**Pseudomonas aeruginosa PA1036 (Uncharacterized protein)**

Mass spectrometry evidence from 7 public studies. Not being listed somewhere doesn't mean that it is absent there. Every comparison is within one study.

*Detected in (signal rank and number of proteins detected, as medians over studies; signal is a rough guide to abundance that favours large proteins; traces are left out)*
cultured cells; rank 1500 of 3800 (5 studies, 1400 to 1800)
cultured cells (Pseudomonas aeruginosa with Pseudomonas phage phiKZ); rank 1900 of 3300 (1 study)
cultured cells (Pseudomonas aeruginosa with Pseudomonas phage WCHPA-P1); rank 2300 of 3400 (1 study)

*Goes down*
Pseudomonas aeruginosa clinical isolate LESB58 grown in cation-adjusted Mueller-Hinton broth | carbenicillin (4 h) vs untreated 4 h control | 1.6× (n=4)